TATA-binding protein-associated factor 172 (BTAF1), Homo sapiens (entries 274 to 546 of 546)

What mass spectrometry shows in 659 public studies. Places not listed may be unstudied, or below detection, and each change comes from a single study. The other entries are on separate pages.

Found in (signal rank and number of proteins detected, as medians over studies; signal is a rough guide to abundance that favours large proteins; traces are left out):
  breast tumor	#2700 of 4900 (3 studies, 2100 to 3900)
  K562 cells	#3300 of 6900 (16 studies, middle half 2700 to 3600)
  peripheral blood leukemia cells	#2900 of 5600 (3 studies, 2700 to 3000)
  HEK293T cells (Homo sapiens with Severe acute respiratory syndrome coronavirus 2)	#2800 of 5200 (1 study)
  HMC3 cells	#3500 of 8100 (2 studies, 1900 to 5100)
  T cells	#2600 of 4400 (3 studies, 1900 to 3400)
  kidney	#3100 of 6400 (1 study)
  VCaP cells	#3100 of 6300 (2 studies, 3000 to 3200)
  tumor pericytes	#3000 of 5600 (1 study)
  SW1463 cells	#3700 of 8600 (1 study)
  trophoblast stem cells	#2600 of 4400 (1 study)
  U1 cells (Homo sapiens with Human immunodeficiency virus 1)	#3200 of 6400 (1 study)
  SK-N-SH cells (Homo sapiens with Severe acute respiratory syndrome coronavirus 2)	#2700 of 4600 (1 study)
  organotypic epidermis	#3300 of 6700 (1 study)
  AML cells	#3100 of 6000 (3 studies, 400 to 4100)
  Caco-2 cells (Homo sapiens with Severe acute respiratory syndrome coronavirus 2)	#3100 of 6100 (2 studies, 2700 to 3600)
  OV81.2 cells	#3400 of 7200 (1 study)
  CD4+ T cells	#3500 of 7700 (2 studies, 3100 to 3900)
  HBEC3-KT cells	#2700 of 4600 (1 study)
  BxPC-3 cells	#2300 of 3300 (1 study)
  peripheral blood AML blasts	#3000 of 5500 (1 study)
  LGG275 astrocytoma cells	#2900 of 5300 (1 study)
  KM12L4a cells	#3000 of 5600 (1 study)
  MIA PaCa-2 cells	#3200 of 6100 (7 studies, 1300 to 3500)
  iPSC-derived cardiomyocytes	#3300 of 6500 (3 studies, 2600 to 4000)
  MNT-1 cells	#3100 of 5800 (2 studies, 2100 to 4100)
  MKL-1 cells (Homo sapiens with Merkel cell polyomavirus)	#2500 of 3900 (1 study)
  HT-29 cells	#3700 of 8300 (4 studies, 2100 to 4400)
  HepG2 cells	#3500 of 7400 (14 studies, middle half 3200 to 4100)
  SKOV3-IP1 cells	#3200 of 6300 (1 study)
  iPSC-derived cardiomyocyte differentiation culture	#2700 of 4400 (1 study)
  liver sinusoidal endothelial cells	#3400 of 6800 (1 study)
  naive T cells	#3000 of 5400 (1 study)
  ovarian tumor	#3700 of 8100 (2 studies, 3600 to 3800)
  Burkitt lymphoma tumor	#2900 of 4900 (1 study)
  SK-MEL-2 cells	#3300 of 6600 (1 study)
  JHOC-5 cells	#3400 of 6900 (2 studies, 3100 to 3800)
  SK-OV-3 cells	#2900 of 4900 (1 study)
  urinary bladder	#2800 of 4600 (1 study)
  monocyte-derived mature dendritic cells	#2600 of 3900 (1 study)
  H460 cells	#3400 of 6500 (1 study)
  Calu-3 cells (Homo sapiens with Severe acute respiratory syndrome coronavirus 2)	#3600 of 7400 (3 studies, 2700 to 3900)
  astrocytes (Homo sapiens with Human immunodeficiency virus 1 with Severe acute respiratory syndrome coronavirus 2)	#3100 of 5600 (1 study)
  iPSC-derived neurons	#3800 of 8100 (3 studies, 3200 to 3800)
  MM.1S cells	#3400 of 6400 (6 studies, 690 to 3800)
  HAP1 cells	#3600 of 7100 (9 studies, middle half 2200 to 3900)
  memory T cells	#3100 of 5500 (1 study)
  NCI-H2030 cells	#3300 of 6200 (1 study)
  iPSC-derived cardioids	#2900 of 4600 (1 study)
  iPSC-derived endothelial cells	#3500 of 6700 (1 study)
  cholangiocytes	#3700 of 7500 (1 study)
  skin	#2900 of 4700 (1 study)
  143B cells	#2900 of 4500 (1 study)
  astrocytes (Homo sapiens with Severe acute respiratory syndrome coronavirus 2)	#3200 of 5600 (1 study)
  pluripotent stem cells	#3200 of 5600 (1 study)
  pancreatic islets	#2900 of 4700 (1 study)
  astrocytes	#3200 of 5600 (1 study)
  H4 cells	#3100 of 5100 (1 study)
  HFF-1 cells (Homo sapiens with Human betaherpesvirus 5)	#3100 of 5100 (1 study)
  HCT-15 cells	#3200 of 5400 (1 study)
  iPSC-derived astrocytes	#3600 of 6900 (2 studies, 3300 to 3800)
  A375R cells	#3300 of 5600 (1 study)
  iPSC-derived dopaminergic neurons	#4100 of 8800 (1 study)
  esophagus	#3300 of 5900 (2 studies, 2900 to 3800)
  SW620 cells	#3600 of 6800 (3 studies, 2000 to 3700)
  PC-3 cells	#3600 of 6900 (7 studies, 2600 to 4600)
  telencephalic organoids	#3300 of 5900 (1 study)
  Calu-3 cells	#3800 of 7400 (2 studies, 3500 to 4000)
  granulosa cells	#3100 of 5200 (2 studies, 2700 to 3600)
  gastric cancer cell lines	#3800 of 7500 (1 study)
  CD8+ CAR-T cells	#3500 of 6400 (1 study)
  cortical organoids	#3300 of 5500 (2 studies, 3200 to 3300)
  low-grade serous ovarian carcinoma cell lines	#3200 of 5500 (1 study)
  HK-2 cells (Homo sapiens with Severe acute respiratory syndrome coronavirus 2)	#2900 of 4300 (1 study)
  OVCAR-3 cells	#4100 of 8700 (2 studies, 3900 to 4300)
  synovial membrane	#3700 of 7000 (1 study)
  iPSC-derived midbrain progenitor cells	#3600 of 6700 (1 study)
  PNT1A cells	#3200 of 5300 (1 study)
  LPS141 cells	#3600 of 6600 (1 study)
  LM3 cells	#3200 of 5300 (1 study)
  KM12 cells	#3700 of 6700 (1 study)
  monocyte-derived macrophages	#3400 of 5800 (4 studies, 2500 to 3600)
  pleura	#3300 of 5500 (1 study)
  mammary epithelial and breast cancer cell lines	#2900 of 4300 (1 study)
  BT-20 cells	#4000 of 8100 (1 study)
  colorectal cancer organoids	#3600 of 6300 (2 studies, 2900 to 4200)
  DAOY cells	#3800 of 7000 (1 study)
  colon organoids	#3300 of 5400 (2 studies, 1900 to 4700)
  pancreatic tumor	#4100 of 8200 (2 studies, 4000 to 4300)
  endothelial colony forming cells	#4100 of 8300 (1 study)
  HPNE cells	#3300 of 4900 (1 study)
  LX-2 cells	#4000 of 7300 (2 studies, 3900 to 4000)
  HepAD38 cells	#3100 of 4400 (1 study)
  NCI-H292 cells	#3600 of 6000 (1 study)
  NT2-D1 cells	#3200 of 4800 (1 study)
  SEM cells	#4200 of 8100 (1 study)
  KM12C cells	#3900 of 6800 (1 study)
  intestinal epithelial cell monolayers	#3500 of 5500 (1 study)
  A549 cells (Homo sapiens with Severe acute respiratory syndrome coronavirus 2)	#3700 of 6000 (2 studies, 2900 to 4500)
  BE(2)-C cells	#4100 of 7400 (1 study)
  double-positive cells	#3600 of 5800 (1 study)
  brain	#3800 of 6300 (1 study)
  neurons	#3600 of 5800 (1 study)
  colorectal tumor	#4800 of 10000 (1 study)
  HMy2.C1R cells	#4200 of 7700 (1 study)
  skin fibroblasts	#3600 of 5700 (3 studies, 2200 to 6200)
  enteroids	#3800 of 6300 (1 study)
  MCF10A cells	#4100 of 7200 (5 studies, 870 to 4400)
  lung adenocarcinoma cells	#4100 of 7100 (2 studies, 2200 to 6000)
  KURAMOCHI cells	#3500 of 5100 (1 study)
  brain endothelial cells	#4500 of 8500 (1 study)
  A549-ACE2 cells (Homo sapiens with Severe acute respiratory syndrome-related coronavirus)	#3700 of 5700 (1 study)
  HUVEC	#4500 of 8500 (3 studies, 3700 to 4700)
  pericytes	#4000 of 6500 (1 study)
  EA.hy926 cells	#4400 of 7900 (2 studies, 4000 to 4700)
  HFF-1 cells	#4200 of 7200 (2 studies, 3100 to 5300)
  liver	#4100 of 6900 (2 studies)
  iPSC-derived myoblasts	#3700 of 5700 (1 study)
  Panc-1 cells	#4000 of 6600 (5 studies, 2700 to 4700)
  breast	#3800 of 5900 (1 study)
  dermal fibroblasts	#4000 of 6400 (3 studies, 3900 to 4800)
  blastocyst	#3800 of 5800 (1 study)
  HUVEC-CS cells	#3900 of 5900 (1 study)
  lung endothelial cells	#4700 of 8500 (1 study)
  aortic endothelial cells	#4700 of 8600 (1 study)
  head and neck squamous cell carcinoma tumor	#4900 of 9200 (1 study)
  cardiac organoids	#4100 of 6600 (1 study)
  BJ-5ta cells	#4100 of 6400 (1 study)
  germinal vesicle oocytes	#4000 of 6000 (1 study)
  retinal pigment epithelium	#4300 of 7100 (1 study)
  liver endothelial cells	#4700 of 8400 (1 study)
  Ewing sarcoma cells	#4400 of 7300 (1 study)
  kidney endothelial cells	#4800 of 8500 (1 study)
  pericytes (Homo sapiens with Human immunodeficiency virus 1 with Severe acute respiratory syndrome coronavirus 2)	#4200 of 6500 (1 study)
  valve interstitial cells	#4600 of 7600 (1 study)
  mobilized peripheral blood CD34+ cells	#4800 of 8300 (1 study)
  pericytes (Homo sapiens with Severe acute respiratory syndrome coronavirus 2)	#4300 of 6500 (1 study)
  LS174T cells	#4100 of 6000 (1 study)
  skin tumor	#4300 of 6500 (1 study)
  leukemic stem/progenitor cells	#4700 of 7800 (1 study)
  KM12SM cells	#4400 of 6700 (1 study)
  kidney cortex	#4200 of 6200 (1 study)
  pancreatic neuroendocrine neoplasm	#4500 of 7000 (1 study)
  choroid plexus organoids	#4300 of 6300 (1 study)
  EBC-1 cells	#4600 of 7100 (1 study)
  prefrontal cortex	#5100 of 8500 (1 study)
  cardiac endothelial cells	#5100 of 8400 (1 study)
  articular chondrocytes	#4800 of 7200 (1 study)
  liver metastasis	#4800 of 7000 (1 study)
  blood outgrowth endothelial cells	#5300 of 8300 (1 study)
  IMR-90 cells	#5100 of 7500 (1 study)

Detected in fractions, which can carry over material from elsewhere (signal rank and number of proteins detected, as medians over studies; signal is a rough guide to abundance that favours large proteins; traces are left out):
  SHEP21N cells, membranes	#410 of 3200 (1 study)
  fibroblasts, nucleus	#600 of 6600 (1 study)
  fibroblasts, nucleus (Homo sapiens with Murine respirovirus)	#640 of 6600 (1 study)
  P493-6 cells, membranes	#520 of 2700 (1 study)
  Huh7 cells, cytoplasm	#900 of 5700 (1 study)
  HCT116 cells, nucleus	#820 of 4700 (1 study)
  fibroblasts, cytosol (Homo sapiens with Murine respirovirus)	#1200 of 5900 (1 study)
  fibroblasts, cytosol	#1200 of 6100 (1 study)
  angular gyrus, sarkosyl-insoluble fraction	#1200 of 4000 (1 study)
  RPE1 cells, chromatin	#1400 of 4600 (1 study)
  HEK293T cells, microsomes	#1700 of 6400 (1 study)
  glioblastoma cells, mitochondria-associated membranes	#2100 of 7500 (1 study)

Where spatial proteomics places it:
  nucleus	NCI-H1568 cells, NCI-H1975 cells, NCI-H2009 cells, U2OS cells, HEK293 cells

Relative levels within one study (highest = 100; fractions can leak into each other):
  RKO cells 100, induced pluripotent stem cells 73, HT-29 cells 44
  EBV B lymphoblastoid cells cell surface 100, RS4;11 cells cell surface 55, BV-173 cells cell surface 51, TOM-1 cells cell surface 40, down to REH cells cell surface 38
  OCI-AML2 cells 100, MV4-11 cells 84, EOL-1 cells 81, OCI-AML3 cells 80, down to U-937 cells 42
  A375 cells 100, SK-MEL-1 cells 98, SH-4 cells 95, RPMI-7951 cells 73, down to SK-MEL-3 cells 40
  MIA PaCa-2 cells 100, HPAC cells 98, Panc 10.05 cells 81, AsPC-1 cells 62, down to SW1990 cells 43
  ES-2 cells 100, A2780 cells 90, NIH:OVCAR-3 cells 70, IGROV1 cells 58, down to KURAMOCHI cells 27
  fractions of HEK293T cells: microsomes 100, whole 98, REEP5-positive ER membrane vesicles 48

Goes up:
  TGS1 knockdown vs control shRNA [human acute myeloid leukaemia cells]: 1.5x (n=3)
  EBV infection (2 days) vs uninfected [primary B cells isolated from human peripheral blood and cultured]: 1.4x (n=3)
  EBV infection (4 days) vs uninfected [primary B cells isolated from human peripheral blood and cultured]: 1.7x (n=3)
  EBV infection (7 days) vs uninfected [primary B cells isolated from human peripheral blood and cultured]: 1.5x (n=3)
  EBV infection (14 days) vs uninfected [primary B cells isolated from human peripheral blood and cultured]: 1.5x (n=3)
  EBV infection (28 days) vs uninfected [primary B cells isolated from human peripheral blood and cultured]: 1.4x (n=3)
  triple-negative breast tumor vs matched adjacent non-tumor tissue [surgically resected breast tissue from patients with triple-negative breast cancer]: 1.5x (n=9)
  TNFa-mix vs untreated [human Caco-2 cells]: 2x (n=6)
  doxycycline-induced EWSR1-FLI1 knockdown vs untreated [human CHLA-10 Ewing sarcoma cells with doxycycline-inducible EWSR1-FLI1 shRNA]: 1.5x (n=3)
  FBL knockdown vs scrambled control, 96 h [cultured human cells]: 1.4x (n=3)
  heat shock vs control [crude chromatin fraction of human HEK293 cells]: 3x (n=3)
  heat shock followed by recovery vs control [crude chromatin fraction of human HEK293 cells]: 2.6x (n=3)
  MG132 vs DMSO in cysteine-free medium [human HEK293T cells]: 1.5x (n=4)
  HNF4A DNA-binding domain deletion vs wild type, at day 9 [hepatic progenitor cells (day 9 of differentiation) derived from human embryonic stem cells]: 2.1x (n=4)
  HNF4A DNA-binding domain deletion vs wild type, at day 16 [immature hepatocytes (day 16 of differentiation) derived from human embryonic stem cells]: 3.1x (n=4)
  iPSC 201B7 vs parental dermal fibroblasts [human induced pluripotent stem cells 201B7 vs human dermal fibroblasts HDF1388 in culture]: 2.1x (n=3)
  LNCaP prostate cancer cells vs benign RWPE-1 cells, both in MEM [human LNCaP prostate cancer cells vs human RWPE-1 benign prostate epithelial cells]: 1.5x (n=3)
  STARD7 shRNA knockdown vs control shRNA [human MCF7 breast cancer cells]: 1.6x (n=3)
  TA shRNA knockdown vs wild type (10 days) [human MKL-1 Merkel cell carcinoma cells]: 1.7x (n=3)
  5 uM brequinar (7 days) vs DMSO [human PaTu-8902 pancreatic cancer cells]: 1.7x (n=3)
  12 h after enzymatic dissociation vs undissociated monolayer [human induced pluripotent stem cell-derived retinal pigment epithelium monolayers]: 1.3x (n=3)
  48 h after enzymatic dissociation vs undissociated monolayer [human induced pluripotent stem cell-derived retinal pigment epithelium monolayers]: 1.5x (n=3)
  doxycycline-induced EWSR1-FLI1 knockdown vs untreated [human SK-ES-1 Ewing sarcoma cells with doxycycline-inducible EWSR1-FLI1 shRNA]: 2x (n=3)
  20 nm ammonium gold nanoparticles (15 µg/mL, 24 h) vs untreated [undifferentiated human THP-1 monocytic cells]: 1.9x (n=3)

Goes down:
  SARS-CoV-2 infection (24 h) vs mock [human A549-ACE2 cells]: 2.9x (n=4)
  day 43 vs day 0 of differentiation [human cerebral organoids derived from stem cells]: 1.3x (n=4)
  day 70 vs day 0 of differentiation [human cerebral organoids derived from stem cells]: 1.5x (n=4)
  day 120 vs day 0 of differentiation [human cerebral organoids derived from stem cells]: 1.6x (n=4)
  cortical organoids (IDMA medium) vs undifferentiated iPSCs [10-week cortical organoids differentiated from human induced pluripotent stem cells vs human induced pluripotent stem cells (UCLiOO017-A-1 line)]: 1.7x (n=3)
  cortical organoids (BrainPhys medium) vs undifferentiated iPSCs [10-week cortical organoids differentiated from human induced pluripotent stem cells vs human induced pluripotent stem cells (UCLiOO017-A-1 line)]: 1.6x (n=3)
  STM METTL3 inhibitor vs DMSO [cultured human cells]: 1.4x (n=4)
  60 days of differentiation vs undifferentiated stem cells [human neocortex-derived neuroepithelial stem cell cultures]: 2.8x (n=3)
  90 days of differentiation vs undifferentiated stem cells [human neocortex-derived neuroepithelial stem cell cultures]: 3.6x (n=3)
  120 days of differentiation vs undifferentiated stem cells [human neocortex-derived neuroepithelial stem cell cultures]: 2x (n=2)
  LYSET knockout vs wild type [lysosomes purified from human HEK293T cells]: 3.3x (n=3)
  Torin2 (24 h) vs DMSO [human HMC3 microglial cells]: 1.5x (n=3)
  DMAG-17 (3 days) vs untreated [proliferative early-passage human IMR90 lung fibroblasts]: 1.6x (n=3)
  induced hepatocytes vs iPSCs, both control [induced hepatocytes differentiated from human iPSCs in culture vs human induced pluripotent stem cells]: 1.7x (n=5)
  9 days of differentiation vs undifferentiated iPSCs [human iPSC-derived NGN2-induced glial-free excitatory neurons (igNeurons) differentiated from iPSCs]: 1.7x (n=3)
  day 40 neurons vs undifferentiated iPSCs [human iPSC-derived NGN2-induced glial-free excitatory neurons (igNeurons) differentiated from iPSCs]: 2.7x (n=3)
  day 17 of differentiation vs day 0 [human induced pluripotent stem cells differentiated into keratinocytes in culture]: 1.9x (n=5)
  day 14 of neuronal differentiation vs undifferentiated iPSCs [human KOLF2.1J iPSCs differentiated into neurons in culture]: 1.6x (n=5)
  day 21 of neuronal differentiation vs undifferentiated iPSCs [human KOLF2.1J iPSCs differentiated into neurons in culture]: 2x (n=5)
  day 28 of neuronal differentiation vs undifferentiated iPSCs [human KOLF2.1J iPSCs differentiated into neurons in culture]: 2.5x (n=5)
  day 5 vs day 0 of doxycycline-induced NGN3 differentiation [human NGN3-inducible iPSC-derived neurons (NGN3m line) differentiated in culture]: 1.7x (n=3)
  day 5 vs day 3 of doxycycline-induced NGN3 differentiation [human NGN3-inducible iPSC-derived neurons (NGN3m line) differentiated in culture]: 2.1x (n=3)
  day 9 of differentiation vs day 0 iPSCs [human Ff-I01 iPSCs differentiated into hepatocyte-like cells in 2D culture]: 1.4x (n=3)
  day 11 of differentiation vs day 0 iPSCs [human Ff-I01 iPSCs differentiated into hepatocyte-like cells in 2D culture]: 1.9x (n=3)
  day 13 of differentiation vs day 0 iPSCs [human Ff-I01 iPSCs differentiated into hepatocyte-like cells in 2D culture]: 2.4x (n=3)
  day 17 of differentiation vs day 0 iPSCs [human Ff-I01 iPSCs differentiated into hepatocyte-like cells in 2D culture]: 3.8x (n=2)
  day 21 of differentiation vs day 0 iPSCs [human Ff-I01 iPSCs differentiated into hepatocyte-like cells in 2D culture]: 2.2x (n=3)
  hepatocellular carcinoma tumor vs adjacent non-tumor tissue [liver tissue from patients with hepatocellular carcinoma]: 1.7x (n=124)
  palbociclib (7 days) vs DMSO, in serum-containing medium [human MDA-MB-231 breast cancer cells]: 1.5x (n=2)
  palbociclib (7 days) vs DMSO, serum-free medium for the last 24 h [human MDA-MB-231 breast cancer cells]: 1.5x (n=3)
  day 59 duct-like organoids vs day 13 pancreatic progenitors [pancreatic cells differentiated in vitro from human embryonic stem cell line HUES8]: 1.3x (n=3)
  PC3 prostate cancer cells vs benign RWPE-1 cells, both in MEM [human PC3 prostate cancer cells vs human RWPE-1 benign prostate epithelial cells]: 2.9x (n=3)
  day 8 vs day 0 of neuronal induction, 2D culture [human ReNcell neural stem cells differentiated into neurons]: 1.6x (n=2)
  day 18 vs day 0 of neuronal induction, 2D culture [human ReNcell neural stem cells differentiated into neurons]: 1.8x (n=2)
  miR-195-5p mimic vs negative control mimic [human RKO colorectal cancer cells]: 1.5x (n=3)
  differentiation for 10 days vs undifferentiated, wild type [human SH-SY5Y neuroblastoma cells]: 1.6x (n=3)
  PMA-differentiated M0 macrophages vs undifferentiated THP-1 monocytes [PMA-differentiated human THP-1 macrophages vs human THP-1 cells]: 1.7x (n=3)
  reconditioning with whole blood vs decellularized [tissue-engineered human veins]: 1.4x (n=15)
  aging vs control [human WI-38 fibroblast cells]: 2x

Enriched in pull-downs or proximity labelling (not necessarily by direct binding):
  FLAG-SPSB1 pull-down vs empty vector pull-down [anti-FLAG pull-downs from human 293FT cells]: quantified only in SPSB1 bait (n=4)
  APEX2-ILK induced vs not induced [streptavidin pull-downs of BN2-labeled proteins from human cells with doxycycline-inducible APEX2-ILK]: 2.1x (n=3)
  METTL3-BirA* (C-terminal) pull-down vs NLS-BirA* [streptavidin BioID pull-downs from human HEK293 T-REx Flp-In cells]: 2.3x (n=4)
  BirA-ADAR1 p110 vs BirA-GFP, both poly(I:C) treated [BioID proximity-labeling pull-downs from human Flp-In T-REx 293 cells]: quantified only in p110 poly(I:C) (n=3)
  wild-type Sec61b pull-down vs control pull-down [Sec61b pull-downs from human HEK293 cells]: quantified only in Sec61b WT (n=2)
  wild-type Sec61b pull-down with ER stress-inducing drug vs control pull-down [Sec61b pull-downs from human HEK293 cells]: quantified only in Sec61b WT + drug (n=2)
  wild-type iRhom2-3xHA pull-down vs GFP control [anti-HA immunoprecipitates from human HEK293 cells stably expressing GFP or HA-tagged mouse iRhom2]: quantified only in wild-type iRhom2 (n=3)
  SLC6A8 wild-type pull-down vs GFP alone [Strep-Tactin pull-downs from human HEK293 Jump-In cells expressing Strep-HA tagged bait]: 14x (n=2)
  HDAC1-BirA* pull-down vs BirA*-NLS [streptavidin pull-downs from human HEK293T cells transiently expressing BirA* fusion proteins]: 2.5x (n=3)
  BirA*-CoREST1 pull-down vs BirA*-NLS [streptavidin pull-downs from human HEK293T cells transiently expressing BirA* fusion proteins]: 2.3x (n=3)
  FAM134C homodimer pull-down vs Venus fragments alone [anti-GFP pull-downs from human HEK293T cells transiently expressing split-Venus fragments]: quantified only in FAM134C homodimer (n=3)
  FAM134B BiCAP pull-down vs control vector pull-down [anti-GFP BiCAP pull-downs from human HEK293T cells co-expressing V1 and V2 constructs]: 3.4x (n=3)
  FAM134B BiCAP pull-down vs control vector pull-down, both with Torin 1 [anti-GFP BiCAP pull-downs from human HEK293T cells co-expressing V1 and V2 constructs]: 4.1x (n=3)
  ZNF746 miniTurbo pull-down (DMSO) vs NLS-miniTurbo control [streptavidin pull-downs of biotinylated proteins from human HEK293T cells expressing miniTurbo fusions]: quantified only in ZNF746 DMSO (n=3)
  Af1521 beads vs empty beads, with wild-type PARP14 expressed [Af1521 macrodomain pull-downs from human HEK293T cells expressing YFP-PARP14 vs empty control-bead pull-downs from human HEK293T cells expressing YFP-PARP14]: quantified only in WT Af1521 (n=5, technical repeats)
  Flag-UBL3 pull-down vs Flag empty vector [anti-FLAG pull-downs from human MDA-MB-231 cells]: 26x (n=3)
  Flag-UBL3 pull-down vs Flag-UBL3 C113/114A mutant pull-down [anti-FLAG pull-downs from human MDA-MB-231 cells]: 44x (n=3)
  IRF9-TurboID vs TurboID-GFP, both with IFN-α2 for 20 min [streptavidin pull-downs of biotinylated proteins from human MRC-5/hTERT lung fibroblasts expressing TurboID fusions]: quantified only in IRF9 20 min (n=3)
  endocytosed biotinylated capture vs control capture, hypoxia [streptavidin pull-downs from patient-derived glioblastoma culture U3017MG]: 5.4x (n=3)
  SLAP-Flag pull-down vs control pull-down [anti-Flag pull-downs from human SW620 colorectal cancer cells]: 3.4x (n=3)
  TurboID-TAp53β pull-down vs TurboID alone [streptavidin pull-downs from human U2OS Flp-In T-REx cells expressing TurboID fusions, induced with tetracycline for 24 h]: 11x (n=3)
  TurboID-TAp53γ pull-down vs TurboID alone [streptavidin pull-downs from human U2OS Flp-In T-REx cells expressing TurboID fusions, induced with tetracycline for 24 h]: 2.1x (n=3)
  TurboID-Δ133p53α pull-down vs TurboID alone [streptavidin pull-downs from human U2OS Flp-In T-REx cells expressing TurboID fusions, induced with tetracycline for 24 h]: 3.1x (n=3)
  TurboID-Δ40p53α pull-down vs TurboID alone [streptavidin pull-downs from human U2OS Flp-In T-REx cells expressing TurboID fusions, induced with tetracycline for 24 h]: 6.3x (n=3)

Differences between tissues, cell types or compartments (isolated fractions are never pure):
  nucleus vs cytosol, resting cells [Homo sapiens CD4+ T cells]: 2.9x higher (n=3)
  nuclear fraction vs cytoplasmic fraction [Homo sapiens HEK293F cells]: 1.7x higher (n=4)
  HT-29 cells vs iPSCs [Homo sapiens]: 1.7x lower (n=3)
  HUVECs vs iPSCs [Homo sapiens]: 2.1x lower (n=3)
  KURAMOCHI vs OVSAHO cells [Homo sapiens]: 1.9x lower (n=6)
  KURAMOCHI vs NIHOVCAR3 cells [Homo sapiens]: 2.3x lower (n=6)
  KURAMOCHI vs CAOV3 cells [Homo sapiens]: 2x lower (n=6)
  RKO cells vs iPSCs [Homo sapiens]: 1.4x higher (n=3)

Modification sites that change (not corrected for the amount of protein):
  S224 phosphorylation (O14981): brigatinib (2.5 µM, 24 h) vs untreated [human OVCAR-8 ovarian cancer cells]: 2.9x lower (n=3)
  S224 phosphorylation (O14981): DYRK1B-SFB overexpression (doxycycline, 36 h) vs DYRK1B control line [human RPE1 epithelial cells]: 1.7x lower (n=2)
  S224 phosphorylation (A0A0A0MTH9): 8 days vs 0 min of differentiation [human pluripotent stem cells differentiating into cerebral organoids]: 1.7x lower (n=4)
  S234 phosphorylation (O14981): DYRK1B-SFB overexpression (doxycycline, 36 h) vs DYRK1B control line [human RPE1 epithelial cells]: 2.2x lower (n=2)
  S237 phosphorylation (O14981): DYRK1B-SFB overexpression (doxycycline, 36 h) vs DYRK1B control line [human RPE1 epithelial cells]: 2x lower (n=2)
  S237 phosphorylation (A0A0A0MTH9): kinase-dead DYRK1A(K188R)-SFB vs wild-type DYRK1A-SFB overexpression [human RPE-1 retinal pigment epithelial cells]: 2.1x higher (n=4)
  S261 phosphorylation (O14981): 10% serum (10 min) vs untreated [human HaCaT cells]: 3.2x higher (n=4)